== Mus musculus R3hdm1 – R3H domain containing 1 ==

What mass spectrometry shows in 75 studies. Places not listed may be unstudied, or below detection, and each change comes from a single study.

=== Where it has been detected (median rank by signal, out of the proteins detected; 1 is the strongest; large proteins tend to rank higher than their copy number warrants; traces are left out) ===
femur: no. 790 of 6200 (1 study)
forearm bone: no. 970 of 6400 (1 study)
pelvis: no. 990 of 6100 (1 study)
T cells: no. 1500 of 6100 (1 study)
Th17 cells: no. 2200 of 6000 (1 study)
neocortex: no. 2600 of 5100 (1 study)
primary neurons: no. 3500 of 9200 (1 study)
Th2 cells: no. 3300 of 7200 (2 studies, 2800 to 3900)
embryonic stem cells: no. 2800 of 4600 (3 studies, 2500 to 3000)
embryonic fibroblasts: no. 3400 of 6900 (3 studies, 3100 to 4600)
lung fibroblasts: no. 3500 of 7100 (1 study)
Ba/F3 cells: no. 3000 of 5300 (2 studies, 2700 to 3400)
Hoxb8-derived macrophages: no. 3000 of 5100 (2 studies, 2100 to 4000)
hippocampus: no. 3400 of 6200 (4 studies, 2000 to 4500)
CD4+ T cells: no. 3900 of 7400 (2 studies, 3200 to 4600)
hypothalamus: no. 3600 of 6000 (1 study)
pluripotent stem cells: no. 3900 of 7000 (1 study)
MH22a cells: no. 3700 of 6300 (1 study)
MIN6 cells: no. 4300 of 8300 (1 study)
B cells: no. 4100 of 7500 (1 study)
CD8+ T cells: no. 4100 of 7400 (4 studies, 2200 to 4500)
bone marrow-derived macrophages: no. 4000 of 7100 (2 studies, 3100 to 4900)
ML-1 cells: no. 4100 of 7000 (1 study)
CGR8 cells: no. 3900 of 6000 (1 study)
hepatoma cells: no. 4700 of 8600 (1 study)
large intestine: no. 4400 of 7300 (1 study)
podocytes: no. 4400 of 7400 (1 study)
kidney: no. 4000 of 5900 (1 study)
lymph node T cells: no. 4300 of 7000 (1 study)
mast cells: no. 4200 of 6600 (1 study)
stomach: no. 4400 of 7100 (1 study)
mini-oocytes: no. 4100 of 6000 (1 study)
NIH-3T3 cells: no. 4400 of 6800 (1 study)
testis: no. 5100 of 8900 (2 studies, 4700 to 5500)
cytotoxic T cells: no. 4500 of 6800 (3 studies, 3600 to 4600)
spleen: no. 4700 of 7300 (2 studies, 4000 to 5500)
BV-2 cells: no. 5000 of 8100 (1 study)
IMG microglial cells: no. 5200 of 8100 (1 study)
fibroblasts: no. 5100 of 7900 (1 study)
cortical neurons: no. 5400 of 8600 (1 study)
cerebral cortex: no. 5200 of 7900 (2 studies, 4700 to 5600)
blood progenitor cells: no. 5300 of 8300 (1 study)
thalamus: no. 5500 of 8800 (1 study)
brain: no. 5200 of 7800 (5 studies, 4300 to 5800)
gonadal white adipocytes: no. 5300 of 7600 (1 study)
glomeruli: no. 6000 of 9700 (1 study)
kidney glomerulus: no. 5700 of 8800 (1 study)

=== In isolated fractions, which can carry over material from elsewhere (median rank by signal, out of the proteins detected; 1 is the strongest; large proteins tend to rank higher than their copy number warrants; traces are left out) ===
iKras PDAC cells, RNA-bound proteins (OOPS interface): no. 640 of 2200 (1 study)

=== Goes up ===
activated vs naive [primary B cells from mouse lymph nodes]: 7x (n=3)
LPS and IL-4 (24 h) vs naive [CD19+ B cells sorted from lymph nodes of adult C57BL/6 mice]: 2.2x (n=3)
TLR9 ligand added vs none, in wild-type B cells stimulated with anti-IgM and anti-CD40 [splenic CD23+ B cells from mice, purified and stimulated in vitro]: 1.4x (n=4)
TLR9 ligand added vs none, in Rock1 knockout B cells stimulated with anti-IgM and anti-CD40 [splenic CD23+ B cells from mice, purified and stimulated in vitro]: 1.4x (n=4)
anti-CD40 + IL-4 (40 h) vs naive [B cells purified from lymph nodes of adult C57BL/6 mice]: 2.6x (n=3)
anti-IgM (40 h) vs naive [B cells purified from lymph nodes of adult C57BL/6 mice]: 2.2x (n=3)
anti-IgM + anti-CD40 (40 h) vs naive [B cells purified from lymph nodes of adult C57BL/6 mice]: 2.6x (n=3)
anti-IgM + anti-CD40 + IL-4 (40 h) vs naive [B cells purified from lymph nodes of adult C57BL/6 mice]: 3.1x (n=3)
anti-IgM + IL-4 (40 h) vs naive [B cells purified from lymph nodes of adult C57BL/6 mice]: 2.8x (n=3)
postnatal day 5 vs day 2 [oocytes isolated from mouse ovaries]: 1.7x (n=6)

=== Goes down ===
Ndufs4 knockout vs non-targeting control [allograft tumors of mouse melanoma cells grown in C57BL/6 mice]: 1.5x (n=4)
postnatal day 15 vs day 10 [oocytes isolated from mouse ovaries]: 1.7x (n=6)

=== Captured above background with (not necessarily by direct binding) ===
UV cross-linked vs non-cross-linked, wild type [RNA-bound peptides from brain cells of 12-week-old wild-type and R6/2 Huntington's disease model mice]: quantified only in WT UV (n=5)
UV cross-linked vs non-cross-linked, R6/2 model [RNA-bound peptides from brain cells of 12-week-old wild-type and R6/2 Huntington's disease model mice]: quantified only in HD UV (n=5)
TurboID-TTP pull-down vs TurboID alone, both after LPS for 4 h [streptavidin pull-downs of biotinylated proteins from mouse RAW264.7 macrophage cells expressing TurboID]: 4.5x (n=3)
TurboID-TTP pull-down vs TurboID alone, both after epoxomicin for 4 h [streptavidin pull-downs of biotinylated proteins from mouse RAW264.7 macrophage cells expressing TurboID]: 3.8x (n=3)

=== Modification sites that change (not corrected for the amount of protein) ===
S1007 phosphorylation (E9Q9Q2): dexamethasone vs untreated, both insulin-stimulated [mouse 3T3-L1 adipocytes differentiated in culture]: 1.9x higher (n=4)
S1007 phosphorylation (E9Q9Q2): dexamethasone vs untreated, both unstimulated [mouse 3T3-L1 adipocytes differentiated in culture]: 2.3x higher (n=4)
S111 phosphorylation (E9Q9Q2): human ULK1 re-expression vs vector control, both starved in HBSS [ULK1/ULK2 double knockout mouse embryonic fibroblasts]: 3.5x higher (n=5)
S142 phosphorylation (E9Q9Q2): 24 h of epiblast-like cell induction vs untreated [mouse embryonic stem cells (E14TG2a) differentiated towards epiblast-like cells]: 6.9x lower (n=4)
S187 phosphorylation (E9Q9Q2): TNF vs untreated, both insulin-stimulated [mouse 3T3-L1 adipocytes differentiated in culture]: 2.4x lower (n=4)
S187 phosphorylation (B9EHE8): 450 mOsm/l medium vs 350 mOsm/l control, both at 37 °C [quiescent primary lung fibroblasts from mice, grown to confluence in culture]: 2.5x lower (n=2)
S262 phosphorylation (E9Q9Q2): chronic insulin vs untreated, both insulin-stimulated [mouse 3T3-L1 adipocytes differentiated in culture]: 1.8x higher (n=4)
S262 phosphorylation (E9Q9Q2): antimycin A vs untreated, both insulin-stimulated [mouse 3T3-L1 adipocytes differentiated in culture]: 1.9x lower (n=4)
S282 phosphorylation (E9Q9Q2): ruxolitinib and EPO vs EPO alone, wild-type JAK2 [mouse Ba/F3 pro-B cells expressing JAK2]: 3.2x lower (n=4)
S362 phosphorylation (B9EHE8): 450 mOsm/l medium vs 350 mOsm/l control, both at 37 °C [quiescent primary lung fibroblasts from mice, grown to confluence in culture]: 1.4x lower (n=2)
S362 phosphorylation (B9EHE8): 32 °C vs 37 °C, both in 350 mOsm/l medium [quiescent primary lung fibroblasts from mice, grown to confluence in culture]: 1.4x lower (n=2)
S381 phosphorylation (E9Q9Q2): dexamethasone vs untreated, both insulin-stimulated [mouse 3T3-L1 adipocytes differentiated in culture]: 1.5x higher (n=4)
S381 phosphorylation (E9Q9Q2): dexamethasone vs untreated, both unstimulated [mouse 3T3-L1 adipocytes differentiated in culture]: 1.5x higher (n=4)
S394 phosphorylation (E9Q9Q2): K3 tauopathy transgenic vs wild type, both vehicle-treated [brain hemispheres of mice]: 1.4x higher (n=4)
S973 phosphorylation (B9EHE8): 450 mOsm/l medium vs 350 mOsm/l control, both at 37 °C [quiescent primary lung fibroblasts from mice, grown to confluence in culture]: 1.7x lower (n=2)
S973 phosphorylation (B9EHE8): 32 °C vs 37 °C, both in 350 mOsm/l medium [quiescent primary lung fibroblasts from mice, grown to confluence in culture]: 1.4x lower (n=2)
T109 phosphorylation (E9Q9Q2): chronic insulin vs untreated, both insulin-stimulated [mouse 3T3-L1 adipocytes differentiated in culture]: 2.2x higher (n=4)
T845 phosphorylation (B9EHE8): 32 °C vs 37 °C, both in 350 mOsm/l medium [quiescent primary lung fibroblasts from mice, grown to confluence in culture]: 1.4x higher (n=2)
T974 phosphorylation (B9EHE8): 450 mOsm/l medium vs 350 mOsm/l control, both at 37 °C [quiescent primary lung fibroblasts from mice, grown to confluence in culture]: 1.6x lower (n=2)